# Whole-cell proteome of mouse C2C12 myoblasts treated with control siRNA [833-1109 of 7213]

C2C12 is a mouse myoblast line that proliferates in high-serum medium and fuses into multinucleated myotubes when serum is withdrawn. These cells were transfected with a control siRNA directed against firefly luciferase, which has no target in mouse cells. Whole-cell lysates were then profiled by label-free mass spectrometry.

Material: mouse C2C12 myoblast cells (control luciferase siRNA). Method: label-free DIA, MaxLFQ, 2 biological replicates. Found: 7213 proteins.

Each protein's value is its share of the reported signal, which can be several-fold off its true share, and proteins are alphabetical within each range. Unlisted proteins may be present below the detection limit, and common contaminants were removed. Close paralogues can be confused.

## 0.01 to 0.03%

| gene | accession | protein name |
| --- | --- | --- |
| 1700037H04Rik | F8WIU1 | RIKEN cDNA 1700037H04 gene |
| 4931406C07Rik | A0A1L1SSF8 | RIKEN cDNA 4931406C07 gene |
| Abcb6 | Q9DC29 | ATP-binding cassette sub-family B member 6 |
| Abcf1 | Q6P542 | ATP-binding cassette sub-family F member 1 |
| Acads | Q07417 | Short-chain specific acyl-CoA dehydrogenase, mitochondrial |
| Acot9 | Q9R0X4 | Acyl-coenzyme A thioesterase 9, mitochondrial |
| Acp1 | Q9D358 | Low molecular weight phosphotyrosine protein phosphatase |
| Actr1a | P61164 | Alpha-centractin |
| Adh5 | P28474 | Alcohol dehydrogenase class-3 |
| Adk | P55264 | Adenosine kinase |
| Adss1 | P28650 | Adenylosuccinate synthetase isozyme 1 |
| Ahcyl1 | Q80SW1 | S-adenosylhomocysteine hydrolase-like protein 1 |
| Aifm1 | Q9Z0X1 | Apoptosis-inducing factor 1, mitochondrial |
| Aimp2 | Q8R010 | Aminoacyl tRNA synthase complex-interacting multifunctional protein 2 |
| Ak2 | Q9WTP6 | Adenylate kinase 2, mitochondrial |
| Akap9 | E9QQ10 | A-kinase anchor protein 9 |
| Akr7a2 | Q8CG76 | Aflatoxin B1 aldehyde reductase member 2 |
| Alad | P10518 | Delta-aminolevulinic acid dehydratase |
| Alcam | Q61490 | CD166 antigen |
| Aldh3a2 | P47740 | Aldehyde dehydrogenase family 3 member A2 |
| Anapc2 | Q8BZQ7 | Anaphase-promoting complex subunit 2 |
| Ap2a2 | P17427 | AP-2 complex subunit alpha-2 |
| Ap2m1 | P84091 | AP-2 complex subunit mu |
| Api5 | O35841 | Apoptosis inhibitor 5 |
| Apool | Q78IK4 | MICOS complex subunit Mic27 |
| Arap1 | Q4LDD4 | Arf-GAP with Rho-GAP domain, ANK repeat and PH domain-containing protein 1 |
| Arfgap3 | Q9D8S3 | ADP-ribosylation factor GTPase-activating protein 3 |
| Arfip1 | G5E8V9 | Arfaptin-1 |
| Arl3 | Q9WUL7 | ADP-ribosylation factor-like protein 3 |
| Asph | Q8BSY0 | Aspartyl/asparaginyl beta-hydroxylase |
| Atp1b1 | P14094 | Sodium/potassium-transporting ATPase subunit beta-1 |
| Atp2a2 | O55143 | Sarcoplasmic/endoplasmic reticulum calcium ATPase 2 |
| Atp6v1b2 | P62814 | V-type proton ATPase subunit B, brain isoform |
| Bax | Q07813 | Apoptosis regulator BAX |
| Baz1b | Q9Z277 | Tyrosine-protein kinase BAZ1B |
| Bcap31 | Q61335 | B-cell receptor-associated protein 31 |
| Bin1 | O08539 | Myc box-dependent-interacting protein 1 |
| Blvra | Q9CY64 | Biliverdin reductase A |
| Bub3 | Q9WVA3 | Mitotic checkpoint protein BUB3 |
| Ca13 | Q9D6N1 | Carbonic anhydrase 13 |
| Cav1 | P49817 | Caveolin-1 |
| Cavin1 | O54724 | Caveolae-associated protein 1 |
| Cbr1 | P48758 | Carbonyl reductase [NADPH] 1 |
| Ccar1 | Q8CH18 | Cell division cycle and apoptosis regulator protein 1 |
| Ccdc71 | Q8VEG0 | Coiled-coil domain-containing protein 71 |
| Cd63 | P41731 | CD63 antigen |
| Cers2 | Q924Z4 | Ceramide synthase 2 |
| Chchd3 | Q9CRB9 | MICOS complex subunit Mic19 |
| Cnbp | P53996 | CCHC-type zinc finger nucleic acid binding protein |
| Cnpy2 | Q9QXT0 | Protein canopy homolog 2 |
| Comt | O88587 | Catechol O-methyltransferase |
| Copb2 | O55029 | Coatomer subunit beta' |
| Copg1 | Q9QZE5 | Coatomer subunit gamma-1 |
| Coro1b | Q9WUM3 | Coronin-1B |
| Coro1c | Q9WUM4 | Coronin-1C |
| Crk | Q64010 | Adapter molecule crk |
| Csk | P41241 | Tyrosine-protein kinase CSK |
| Csnk2b | P67871 | Casein kinase II subunit beta |
| Ctnnbl1 | Q9CWL8 | Beta-catenin-like protein 1 |
| Ctps1 | P70698 | CTP synthase 1 |
| Cyrib | Q921M7 | CYFIP-related Rac1 interactor B |
| Dab2 | P98078 | Disabled homolog 2 |
| Dad1 | P61804 | Dolichyl-diphosphooligosaccharide--protein glycosyltransferase subunit DAD1 |
| Dcakd | Q8BHC4 | Dephospho-CoA kinase domain-containing protein |
| Ddt | O35215 | D-dopachrome decarboxylase |
| Ddx17 | Q501J6 | Probable ATP-dependent RNA helicase DDX17 |
| Ddx23 | D3Z0M9 | RNA helicase |
| Dnajb4 | Q9D832 | DnaJ homolog subfamily B member 4 |
| Dnm1 | P39053 | Dynamin-1 |
| Drg1 | P32233 | Developmentally-regulated GTP-binding protein 1 |
| Drg2 | Q9QXB9 | Developmentally-regulated GTP-binding protein 2 |
| Dync1li1 | Q8R1Q8 | Cytoplasmic dynein 1 light intermediate chain 1 |
| Dync1li2 | Q6PDL0 | Cytoplasmic dynein 1 light intermediate chain 2 |
| Dynll1 | P63168 | Dynein light chain 1, cytoplasmic |
| Echs1 | Q8BH95 | Enoyl-CoA hydratase, mitochondrial |
| Eif2a | Q8BJW6 | Eukaryotic translation initiation factor 2A |
| Eif2b2 | Q99LD9 | Translation initiation factor eIF2B subunit beta |
| Eif3b | Q8JZQ9 | Eukaryotic translation initiation factor 3 subunit B |
| Eif3i | Q9QZD9 | Eukaryotic translation initiation factor 3 subunit I |
| Eif4b | Q8BGD9 | Eukaryotic translation initiation factor 4B |
| Eif4e | P63073 | Eukaryotic translation initiation factor 4E |
| Eif4g3 | Q80XI3 | Eukaryotic translation initiation factor 4 gamma 3 |
| Epb41l2 | O70318 | Band 4.1-like protein 2 |
| Eppk1 | A0A7N9VRC4 | Epiplakin |
| Eps8 | Q08509 | Epidermal growth factor receptor kinase substrate 8 |
| Ergic1 | Q9DC16 | Endoplasmic reticulum-Golgi intermediate compartment protein 1 |
| Erp29 | P57759 | Endoplasmic reticulum resident protein 29 |
| Ewsr1 | Q61545 | RNA-binding protein EWS |
| Fam98b | Q80VD1 | Protein FAM98B |
| Farsa | Q8C0C7 | Phenylalanine--tRNA ligase alpha subunit |
| Fen1 | P39749 | Flap endonuclease 1 |
| Fhod1 | Q6P9Q4 | FH1/FH2 domain-containing protein 1 |
| Fubp1 | Q91WJ8 | Far upstream element-binding protein 1 |
| Fubp3 | A2AJ72 | Far upstream element (FUSE)-binding protein 3 |
| Fundc2 | Q9D6K8 | FUN14 domain-containing protein 2 |
| G3bp2 | P97379 | Ras GTPase-activating protein-binding protein 2 |
| Galk2 | Q68FH4 | N-acetylgalactosamine kinase |
| Galm | Q8K157 | Galactose mutarotase |
| Gamt | O35969 | Guanidinoacetate N-methyltransferase |
| Gapvd1 | Q6PAR5 | GTPase-activating protein and VPS9 domain-containing protein 1 |
| Gcsh | Q91WK5 | Glycine cleavage system H protein, mitochondrial |
| Gfus | P23591 | GDP-L-fucose synthase |
| Glipr2 | Q9CYL5 | Golgi-associated plant pathogenesis-related protein 1 |
| Glo1 | Q9CPU0 | Lactoylglutathione lyase |
| Glod4 | Q9CPV4 | Glyoxalase domain-containing protein 4 |
| Gnas | P63094 | Guanine nucleotide-binding protein G(s) subunit alpha isoforms short |
| Gnpda1 | O88958 | Glucosamine-6-phosphate deaminase 1 |
| Gorasp2 | Q99JX3 | Golgi reassembly-stacking protein 2 |
| Gps1 | Q99LD4 | COP9 signalosome complex subunit 1 |
| Grhpr | Q91Z53 | Glyoxylate reductase/hydroxypyruvate reductase |
| Gspt1 | Q8R050 | Eukaryotic peptide chain release factor GTP-binding subunit ERF3A |
| H1-0 | P10922 | Histone H1.0 |
| H2-D1 | P14426 | H-2 class I histocompatibility antigen, D-K alpha chain |
| Hdgfl2 | Q3UMU9 | Hepatoma-derived growth factor-related protein 2 |
| Hexb | P20060 | Beta-hexosaminidase subunit beta |
| Hmga2 | P52927 | High mobility group protein HMGI-C |
| Hmgb3 | O54879 | High mobility group protein B3 |
| Hsd17b10 | O08756 | 3-hydroxyacyl-CoA dehydrogenase type-2 |
| Hsd17b4 | P51660 | Peroxisomal multifunctional enzyme type 2 |
| Hspa2 | P17156 | Heat shock-related 70 kDa protein 2 |
| Iars2 | Q8BIJ6 | Isoleucine--tRNA ligase, mitochondrial |
| Idh3b | Q91VA7 | Isocitrate dehydrogenase |
| Idh3g | P70404 | Isocitrate dehydrogenase [NAD] subunit gamma 1, mitochondrial |
| Ifitm3 | Q9CQW9 | Interferon-induced transmembrane protein 3 |
| Igf2bp2 | Q5SF07 | Insulin-like growth factor 2 mRNA-binding protein 2 |
| Ilf3 | Q9Z1X4 | Interleukin enhancer-binding factor 3 |
| Inf2 | Q0GNC1 | Inverted formin-2 |
| Ipo4 | Q8VI75 | Importin-4 |
| Ipo7 | Q9EPL8 | Importin-7 |
| Ipo9 | Q91YE6 | Importin-9 |
| Isyna1 | Q9JHU9 | Inositol-3-phosphate synthase 1 |
| Itga7 | Q61738 | Integrin alpha-7 |
| Kank2 | Q8BX02 | KN motif and ankyrin repeat domain-containing protein 2 |
| Kpna3 | O35344 | Importin subunit alpha-4 |
| Lactb2 | Q99KR3 | Endoribonuclease LACTB2 |
| Lap3 | Q9CPY7 | Cytosol aminopeptidase |
| Lnpep | Q8C129 | Leucyl-cystinyl aminopeptidase |
| Lrpap1 | P55302 | Alpha-2-macroglobulin receptor-associated protein |
| Man2a1 | P27046 | Alpha-mannosidase 2 |
| Map2k1 | P31938 | Dual specificity mitogen-activated protein kinase kinase 1 |
| Mars1 | Q68FL6 | Methionine--tRNA ligase, cytoplasmic |
| Mcm6 | P97311 | DNA replication licensing factor MCM6 |
| Mcm7 | Q61881 | DNA replication licensing factor MCM7 |
| Mcts1 | Q9DB27 | Malignant T-cell-amplified sequence 1 |
| Mrto4 | Q9D0I8 | mRNA turnover protein 4 homolog |
| Mtch1 | Q791T5 | Mitochondrial carrier homolog 1 |
| Mtch2 | Q791V5 | Mitochondrial carrier homolog 2 |
| Myh10 | Q61879 | Myosin-10 |
| Naa15 | Q80UM3 | N-alpha-acetyltransferase 15, NatA auxiliary subunit |
| Naa50 | Q6PGB6 | N-alpha-acetyltransferase 50 |
| Nagk | Q9QZ08 | N-acetyl-D-glucosamine kinase |
| Nap1l4 | Q78ZA7 | Nucleosome assembly protein 1-like 4 |
| Nceh1 | Q8BLF1 | Neutral cholesterol ester hydrolase 1 |
| Nckap1 | P28660 | Nck-associated protein 1 |
| Ncstn | P57716 | Nicastrin |
| Ndufa9 | Q9DC69 | NADH dehydrogenase [ubiquinone] 1 alpha subcomplex subunit 9, mitochondrial |
| Ndufb3 | Q9CQZ6 | NADH dehydrogenase [ubiquinone] 1 beta subcomplex subunit 3 |
| Ndufs4 | Q9CXZ1 | NADH dehydrogenase [ubiquinone] iron-sulfur protein 4, mitochondrial |
| Ndufs7 | Q9DC70 | NADH dehydrogenase [ubiquinone] iron-sulfur protein 7, mitochondrial |
| Ndufv1 | Q91YT0 | NADH dehydrogenase [ubiquinone] flavoprotein 1, mitochondrial |
| Nek7 | Q9ES74 | Serine/threonine-protein kinase Nek7 |
| Nop2 | Q922K7 | 28S rRNA (cytosine-C(5))-methyltransferase |
| Nop56 | Q9D6Z1 | Nucleolar protein 56 |
| Nrdc | Q8BHG1 | Nardilysin |
| Nsf | P46460 | Vesicle-fusing ATPase |
| Nsfl1c | Q9CZ44 | NSFL1 cofactor p47 |
| Nup98 | Q6PFD9 | Nuclear pore complex protein Nup98-Nup96 |
| Nxn | P97346 | Nucleoredoxin |
| Osbpl9 | A2A8Z1 | Oxysterol-binding protein-related protein 9 |
| P4ha1 | Q60715 | Prolyl 4-hydroxylase subunit alpha-1 |
| Pafah1b1 | P63005 | Platelet-activating factor acetylhydrolase IB subunit beta |
| Pak2 | Q8CIN4 | Serine/threonine-protein kinase PAK 2 |
| Pck2 | Q8BH04 | Phosphoenolpyruvate carboxykinase [GTP], mitochondrial |
| Pcmt1 | P23506 | Protein-L-isoaspartate(D-aspartate) O-methyltransferase |
| Pfkl | P12382 | ATP-dependent 6-phosphofructokinase, liver type |
| Pgm1 | Q9D0F9 | Phosphoglucomutase-1 |
| Pgm2 | Q7TSV4 | Phosphopentomutase |
| Pgm5 | Q8BZF8 | Phosphoglucomutase-like protein 5 |
| Pitrm1 | Q8K411 | Presequence protease, mitochondrial |
| Plcl2 | Q8K394 | Inactive phospholipase C-like protein 2 |
| Pnp | P23492 | Purine nucleoside phosphorylase |
| Polr2c | P97760 | DNA-directed RNA polymerase II subunit RPB3 |
| Ppm1g | Q61074 | Protein phosphatase 1G |
| Ppp1r12a | Q9DBR7 | Protein phosphatase 1 regulatory subunit 12A |
| Ppp1r7 | Q3UM45 | Protein phosphatase 1 regulatory subunit 7 |
| Prdx4 | O08807 | Peroxiredoxin-4 |
| Prkaa1 | Q5EG47 | 5'-AMP-activated protein kinase catalytic subunit alpha-1 |
| Prkag1 | O54950 | 5'-AMP-activated protein kinase subunit gamma-1 |
| Prkar2b | P31324 | cAMP-dependent protein kinase type II-beta regulatory subunit |
| Prmt1 | Q9JIF0 | Protein arginine N-methyltransferase 1 |
| Prpf8 | Q99PV0 | Pre-mRNA-processing-splicing factor 8 |
| Psmb7 | P70195 | Proteasome subunit beta type-7 |
| Psmd9 | Q9CR00 | 26S proteasome non-ATPase regulatory subunit 9 |
| Psme1 | P97371 | Proteasome activator complex subunit 1 |
| Pspc1 | Q8R326 | Paraspeckle component 1 |
| Ptbp2 | Q91Z31 | Polypyrimidine tract-binding protein 2 |
| Puf60 | Q3UEB3 | Poly(U)-binding-splicing factor PUF60 |
| Pygb | Q8CI94 | Glycogen phosphorylase, brain form |
| Qki | Q9QYS9 | KH domain-containing RNA-binding protein QKI |
| Rab14 | Q91V41 | Ras-related protein Rab-14 |
| Rab21 | P35282 | Ras-related protein Rab-21 |
| Rab31 | Q921E2 | Ras-related protein Rab-31 |
| Ralb | Q9JIW9 | Ras-related protein Ral-B |
| Ranbp1 | P34022 | Ran-specific GTPase-activating protein |
| Rap1a | P62835 | Ras-related protein Rap-1A |
| Rbbp4 | Q60972 | Histone-binding protein RBBP4 |
| Rcn1 | Q05186 | Reticulocalbin-1 |
| Rdx | P26043 | Radixin |
| Rer1 | Q9CQU3 | Protein RER1 |
| Rfc3 | Q8R323 | Replication factor C subunit 3 |
| Rfc5 | Q9D0F6 | Replication factor C subunit 5 |
| Rock2 | P70336 | Rho-associated protein kinase 2 |
| Rpa1 | Q8VEE4 | Replication protein A 70 kDa DNA-binding subunit |
| Rrm2 | P11157 | Ribonucleoside-diphosphate reductase subunit M2 |
| Rsl1d1 | Q8BVY0 | Ribosomal L1 domain-containing protein 1 |
| Sbds | P70122 | Ribosome maturation protein SBDS |
| Scrn1 | Q9CZC8 | Secernin-1 |
| Sec22b | O08547 | Vesicle-trafficking protein SEC22b |
| Sec24c | A0A286YDI8 | Sec24-related gene family, member C (S. cerevisiae) |
| Sec24d | Q6NXL1 | Sec24-related gene family, member D (S. cerevisiae) |
| Sec61a1 | P61620 | Protein transport protein Sec61 subunit alpha isoform 1 |
| Sf1 | Q64213 | Splicing factor 1 |
| Sf3b3 | Q921M3 | Splicing factor 3B subunit 3 |
| Sfxn3 | Q91V61 | Sideroflexin-3 |
| Sh3gl1 | Q62419 | Endophilin-A2 |
| Slc25a1 | Q8JZU2 | Tricarboxylate transport protein, mitochondrial |
| Slc3a2 | P10852 | Amino acid transporter heavy chain SLC3A2 |
| Slc44a2 | Q8BY89 | Choline transporter-like protein 2 |
| Smad2 | Q62432 | Mothers against decapentaplegic homolog 2 |
| Snrnp70 | Q62376 | U1 small nuclear ribonucleoprotein 70 kDa |
| Snrpd2 | P62317 | Small nuclear ribonucleoprotein Sm D2 |
| Snx1 | Q9WV80 | Sorting nexin-1 |
| Snx5 | Q9D8U8 | Sorting nexin-5 |
| Soat1 | Q61263 | Sterol O-acyltransferase 1 |
| Spcs3 | Q6ZWQ7 | Signal peptidase complex subunit 3 |
| Specc1 | Q5SXY1 | Cytospin-B |
| Sptbn2 | Q68FG2 | Spectrin beta chain |
| Srp68 | Q8BMA6 | Signal recognition particle subunit SRP68 |
| Srprb | P47758 | Signal recognition particle receptor subunit beta |
| Srrt | Q99MR6 | Serrate RNA effector molecule homolog |
| Srsf5 | O35326 | Serine/arginine-rich splicing factor 5 |
| Ssrp1 | Q08943 | FACT complex subunit SSRP1 |
| Stoml2 | Q99JB2 | Stomatin-like protein 2, mitochondrial |
| Stt3a | P46978 | Dolichyl-diphosphooligosaccharide--protein glycosyltransferase subunit STT3A |
| Suclg1 | Q9WUM5 | Succinate--CoA ligase [ADP/GDP-forming] subunit alpha, mitochondrial |
| Sypl1 | O09117 | Synaptophysin-like protein 1 |
| Tcea1 | P10711 | Transcription elongation factor A protein 1 |
| Tes | P47226 | Testin |
| Tfrc | Q62351 | Transferrin receptor protein 1 |
| Thrap3 | Q569Z6 | Thyroid hormone receptor-associated protein 3 |
| Timm23 | Q9WTQ8 | Mitochondrial import inner membrane translocase subunit Tim23 |
| Tiprl | Q8BH58 | TIP41-like protein |
| Tmed2 | Q9R0Q3 | Transmembrane emp24 domain-containing protein 2 |
| Tmem106b | Q80X71 | Transmembrane protein 106B |
| Tmem165 | P52875 | Putative divalent cation/proton antiporter TMEM165 |
| Tnks1bp1 | P58871 | 182 kDa tankyrase-1-binding protein |
| Tnpo3 | Q6P2B1 | Transportin-3 |
| Tomm34 | Q9CYG7 | Mitochondrial import receptor subunit TOM34 |
| Top1 | Q04750 | DNA topoisomerase 1 |
| Tpr | F6ZDS4 | Nucleoprotein TPR |
| Trip12 | G5E870 | E3 ubiquitin-protein ligase TRIP12 |
| Tubb3 | Q9ERD7 | Tubulin beta-3 chain |
| Twf1 | Q91YR1 | Twinfilin-1 |
| Uba2 | Q9Z1F9 | SUMO-activating enzyme subunit 2 |
| Ube2m | P61082 | NEDD8-conjugating enzyme Ubc12 |
| Uchl5 | Q9WUP7 | Ubiquitin carboxyl-terminal hydrolase isozyme L5 |
| Umps | P13439 | Uridine 5'-monophosphate synthase |
| Upf1 | Q9EPU0 | Regulator of nonsense transcripts 1 |
| Uqcrfs1 | Q9CR68 | Cytochrome b-c1 complex subunit Rieske, mitochondrial |
| Urod | P70697 | Uroporphyrinogen decarboxylase |
| Uso1 | Q9Z1Z0 | General vesicular transport factor p115 |
| Usp9x | P70398 | Ubiquitin carboxyl-terminal hydrolase 9X |
| Vps4b | P46467 | Vacuolar protein sorting-associated protein 4B |
| Wars1 | P32921 | Tryptophan--tRNA ligase, cytoplasmic |
| Xpo1 | Q6P5F9 | Exportin-1 |
| Xrcc5 | P27641 | X-ray repair cross-complementing protein 5 |
| Znf207 | Q9JMD0 | BUB3-interacting and GLEBS motif-containing protein ZNF207 |